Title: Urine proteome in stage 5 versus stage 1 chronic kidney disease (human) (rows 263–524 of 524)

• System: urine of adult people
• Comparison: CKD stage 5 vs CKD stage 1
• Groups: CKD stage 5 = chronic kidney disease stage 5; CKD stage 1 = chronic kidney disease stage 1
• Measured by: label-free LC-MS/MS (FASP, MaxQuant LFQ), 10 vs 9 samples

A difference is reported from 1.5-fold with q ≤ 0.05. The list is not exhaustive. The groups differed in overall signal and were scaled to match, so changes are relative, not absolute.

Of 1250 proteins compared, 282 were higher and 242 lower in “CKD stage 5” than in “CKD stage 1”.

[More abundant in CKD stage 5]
Gene	Accession	Fold change	q
FAM234A	Q9H0X4	5.4x	0.01
COTL1	Q14019	5.3x	3e-05
CA1	P00915	5.3x	0.002
TNFRSF12A	Q9NP84	5.3x	0.0002
NID2	Q14112	5.2x	0.02
LYNX1	G3V0Z9	5.2x	0.01
P4HB	P07237	5.2x	0.008
C7	P10643	5.2x	0.0003
MLEC	Q14165	5.1x	0.02
CPNE8	Q86YQ8	5.1x	0.008
IGFBP3	P17936	5.1x	0.0005
C1S	P09871	5x	0.002
S100A2	P29034	5x	0.02
TTR	P02766	4.9x	0.0005
MARCKS	P29966	4.9x	0.003
TAGLN2	P37802	4.9x	0.001
FABP2	P12104	4.8x	0.007
CZIB	Q9NWV4	4.7x	0.02
COL6A3	P12111	4.7x	0.0005
FABP3	P05413	4.7x	0.001
HSP90B1	P14625	4.7x	0.02
APOC1	P02654	4.7x	0.04
JAML	Q86YT9	4.6x	0.02
SPP2	Q13103	4.6x	0.03
RNH1	P13489	4.6x	0.04
FBLN1	P23142	4.6x	0.0001
S100A12	P80511	4.5x	0.02
JAM2	P57087	4.5x	0.006
IGHD	P01880	4.5x	0.009
CCL15	Q16663	4.5x	0.02
CPD	O75976	4.4x	0.02
F2	P00734	4.4x	0.001
VPS25	Q9BRG1	4.4x	0.02
SCGB1A1	P11684	4.3x	0.0008
IVL	P07476	4.3x	0.05
IGF2	P01344	4.3x	0.02
IGFALS	P35858	4.3x	0.03
PRSS23	O95084	4.3x	0.0008
GLRX	P35754	4.2x	0.0003
EPS8	Q12929	4.2x	7e-05
SPINK1	P00995	4.2x	0.0004
LY6D	Q14210	4.2x	0.01
BIRC6	Q9NR09	4.2x	0.007
PSMA6	P60900	4.1x	0.02
IGLV1-51	P01701	4.1x	0.003
FZD6	O60353	4.1x	0.005
SOD1	P00441	4x	5e-05
IGKV1-5	P01602	4x	0.0003
IGLV3-9	A0A075B6K5	4x	0.005
S100A4	P26447	4x	0.03
CCN2	P29279	3.9x	0.04
IGLL5/IGLC1	B9A064	3.9x	0.004
PRIM2	P49643	3.9x	0.0002
HLA-C	P10321	3.9x	0.01
IGHV4-39	P01824	3.9x	0.002
ADIPOQ	Q15848	3.9x	0.001
IGHV4OR15-8	A0A087WW49	3.8x	0.001
ENOPH1	Q9UHY7	3.8x	0.003
AK2	P54819	3.8x	0.01
SPON2	Q9BUD6	3.8x	0.04
GSN	P06396	3.8x	0.0003
IGKV1D-33	P01593	3.8x	0.009
CST4	P01036	3.7x	0.02
IGHV3-48	P01763	3.7x	0.006
FLOT1	O75955	3.7x	0.05
AHSG	P02765	3.7x	0.003
CFI	P05156	3.7x	0.01
CD99	P14209	3.7x	0.0005
LAMB1	P07942	3.7x	0.03
FABP1	P07148	3.6x	0.05
SFN	P31947	3.6x	0.03
REG1A	P05451	3.6x	0.006
BASP1	P80723	3.6x	0.002
TIMP1	P01033	3.5x	0.007
HYOU1	Q9Y4L1	3.5x	0.009
IGKV2-28/IGKV2D-28	A0A075B6P5	3.5x	0.03
AMBP	P02760	3.5x	0.0001
IGHV3-49	A0A087WU91	3.5x	0.006
SERPINF2	P08697	3.5x	0.007
TXNDC17	Q9BRA2	3.4x	0.02
EMILIN1	Q9Y6C2	3.4x	0.05
MEP1A	Q16819	3.4x	0.006
LMNA	P02545	3.4x	0.05
MYDGF	Q969H8	3.3x	0.05
HEBP2	Q9Y5Z4	3.3x	0.001
CD93	Q9NPY3	3.3x	0.01
A0A087X0N5	A0A087X0N5	3.3x	0.0006
MSMP	Q1L6U9	3.3x	0.004
IGLV3-25	P01717	3.3x	0.006
IGLV6-57	P01721	3.3x	0.02
IGLC3/IGLC2	P0DOY3	3.2x	0.002
MZB1	Q8WU39	3.2x	0.04
FGF9	P31371	3.2x	0.02
CXADR	P78310	3.1x	0.04
IGHV3OR15-7	A0A075B7D8	3.1x	0.03
GGCT	O75223	3.1x	0.02
APOL1	O14791	3.1x	0.02
IGLL5	A0A087WYR4	3.1x	0.002
SKP1	P63208	3.1x	0.02
CRK	P46108	3.1x	0.01
IGHV1-2	P23083	3x	0.02
ART3	Q13508	3x	0.02
SERPINB6	P35237	3x	0.02
AHSP	Q9NZD4	3x	0.01
IGHV3-23	P01764	2.9x	0.04
ST3GAL6	Q9Y274	2.9x	0.02
C4B	P0C0L5	2.9x	0.01
APOM	O95445	2.9x	0.009
ATOX1	O00244	2.9x	0.006
IGLV3-21	P80748	2.9x	0.009
IGLV3-1	P01715	2.9x	0.04
IGLV7-43	P04211	2.9x	0.03
GFRA1	P56159	2.9x	0.05
IGFBP2	P18065	2.8x	0.04
IGLV8-61	A0A075B6I0	2.8x	0.006
EFEMP1	Q12805	2.8x	0.002
SLC6A1	P30531	2.8x	0.007
TPM3	P06753	2.7x	0.02
IGHV3-33	P01772	2.7x	0.02
IGKV1-16	P04430	2.7x	0.007
A00001	A00001	2.7x	0.001
IGKV3-7	A0A075B6H7	2.7x	0.03
AGRN	O00468	2.7x	0.02
IGKV3-20	P01619	2.7x	0.003
TGFBR2	P37173	2.6x	0.01
IGKV1-27	A0A075B6S5	2.6x	0.05
NPC2	P61916	2.5x	0.02
F11R	Q9Y624	2.5x	0.03
MDH1	P40925	2.5x	0.02
CLMP	Q9H6B4	2.5x	0.03
IGLV1-47	P01700	2.5x	0.006
ITIH4	Q14624	2.4x	0.006
CANX	P27824	2.4x	0.05
DBI	P07108	2.4x	0.008
IGKV3-11	A0A087WZW8	2.4x	0.006
LCP1	P13796	2.4x	0.04
IGKC	A0A087WYL9	2.3x	0.03
RDX	P35241	2.3x	0.04
SCUBE1	Q8IWY4	2.3x	0.04
TNFRSF1A	P19438	2.3x	0.03
NUCB1	Q02818	2.3x	0.02
PLXND1	Q9Y4D7	2.3x	0.004
IGKV2D-29	A0A075B6S2	2.2x	0.02
CDC5L	Q99459	2.2x	0.02
CDH4	P55283	2.2x	0.05
SPARCL1	Q14515	2x	0.03
PTGDS	P41222	1.9x	0.03
VCL	P18206	1.8x	0.05
IGHM	P01871	1.8x	0.05
IGKV4-1	P06312	1.6x	0.03

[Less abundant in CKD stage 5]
Gene	Protein id	Fold change	q
PODXL	O00592	5.3x	0.01
DEFB1	P60022	5.3x	0.001
PROZ	P22891	5.3x	0.03
GUSB	P08236	5.3x	5e-05
CPVL	Q9H3G5	5.3x	0.004
CD300LG	Q6UXG3	5.2x	0.0005
SOD3	P08294	5.1x	0.001
DPP7	Q9UHL4	5.1x	0.01
AMY2A	P04746	5.1x	0.0008
DLK1	P80370	5.1x	0.0001
PLBD2	Q8NHP8	5x	0.002
KHK	P50053	5x	0.03
CD248	Q9HCU0	5x	0.0005
DPYSL2	Q16555	4.9x	0.02
SLC12A3	P55017	4.9x	0.009
INAFM2	P0DMQ5	4.9x	0.0002
VGF	O15240	4.9x	0.0004
NEGR1	Q7Z3B1	4.9x	0.002
GNB2/GNB4	P62879	4.8x	0.03
ICAM1	P05362	4.8x	5e-05
PDCD1LG2	Q9BQ51	4.7x	0.0005
MAN1A1	P33908	4.6x	0.01
CDH11	P55287	4.6x	0.01
BROX	Q5VW32	4.5x	0.02
C11orf54	Q9H0W9	4.5x	0.004
LPA	P08519	4.5x	0.03
KIAA0319L	Q8IZA0	4.5x	0.02
MMRN2	Q9H8L6	4.5x	0.0008
CDH16	O75309	4.3x	0.005
HMCN1	Q96RW7	4.3x	0.0008
DCHS1	Q96JQ0	4.3x	0.02
PGA3/PGA5/PGA4	P0DJD8	4.2x	0.005
NID1	P14543	4.2x	0.01
GLA	P06280	4.2x	0.009
TWSG1	Q9GZX9	4.2x	0.004
CD200	P41217	4.1x	0.02
CETP	P11597	4.1x	0.03
GNS	P15586	4.1x	0.005
ENG	P17813	4.1x	0.0003
MASP2	O00187	4x	0.03
THBD	P07204	4x	0.03
TFF2	Q03403	4x	0.0005
CTBS	Q01459	3.9x	0.002
APP	P05067	3.9x	0.0002
TNFRSF14	Q92956	3.8x	0.02
MCAM	P43121	3.8x	0.0001
FAM174A	Q8TBP5	3.7x	0.007
NPTXR	O95502	3.7x	0.03
SIRPA	P78324	3.6x	0.001
EPHB3	P54753	3.6x	0.005
LAIR1	Q6GTX8	3.6x	0.0006
CD7	P09564	3.6x	0.0004
PDCD6	O75340	3.6x	0.02
NEU1	Q99519	3.6x	0.001
MIEN1	Q9BRT3	3.6x	0.02
SERPINI1	Q99574	3.5x	0.007
NGFR	P08138	3.5x	0.02
CD300E	Q496F6	3.4x	0.02
FZD4	Q9ULV1	3.4x	0.04
ANPEP	P15144	3.4x	0.003
LAMA4	Q16363	3.4x	0.02
NAGA	P17050	3.4x	0.009
LAMP1	P11279	3.4x	0.003
GPRC5B	Q9NZH0	3.3x	0.04
EZR	P15311	3.2x	0.02
CLEC4G	Q6UXB4	3.2x	0.002
CLN5	O75503	3.2x	0.03
PEBP1	P30086	3.1x	0.002
PLA2G15	Q8NCC3	3.1x	0.03
SELENBP1	Q13228	3.1x	0.008
CD276	Q5ZPR3	3.1x	0.001
PRG2	P13727	3.1x	0.04
COL15A1	P39059	3.1x	0.005
ATRN	O75882	3x	0.0005
SIAE	Q9HAT2	3x	0.0008
DNPH1	O43598	2.9x	0.02
CAPN7	Q9Y6W3	2.9x	0.02
ARSB	P15848	2.8x	0.02
GGH	Q92820	2.8x	0.006
PTPRN	Q16849	2.8x	0.008
ROR1	Q01973	2.8x	0.02
GP1BA	P07359	2.8x	0.01
FZD2/FZD7	Q14332	2.8x	0.001
LCAT	P04180	2.8x	0.004
NQO2	P16083	2.7x	0.04
AGA	P20933	2.7x	0.01
YIPF3	Q9GZM5	2.7x	0.007
SPINT2	O43291	2.7x	0.01
CPQ	Q9Y646	2.7x	0.007
TNXB	P22105	2.7x	0.02
IFI30	P13284	2.7x	0.03
LGALS3BP	Q08380	2.6x	0.003
PLXDC2	Q6UX71	2.6x	0.002
IGFBP7	Q16270	2.6x	0.03
GSTM3	P21266	2.6x	0.04
PIK3IP1	Q96FE7	2.6x	0.005
HEXA	P06865	2.5x	0.02
FAH	P16930	2.5x	0.03
BTD	P43251	2.4x	0.007
LMAN2	Q12907	2.4x	0.02
C1RL	Q9NZP8	2.4x	0.001
PGLYRP1	O75594	2.4x	0.01
ASS1	P00966	2.4x	0.05
IL1RAP	Q9NPH3	2.4x	0.04
CTSC	P53634	2.2x	0.02
CPN2	P22792	2.2x	0.005
SECTM1	Q8WVN6	2.2x	0.04
CD55	P08174	2.2x	0.03
ITGB1	P05556	2.1x	0.05
HEXB	P07686	2x	0.03
APOD	P05090	1.9x	0.03
SHISA5	Q8N114	1.7x	0.02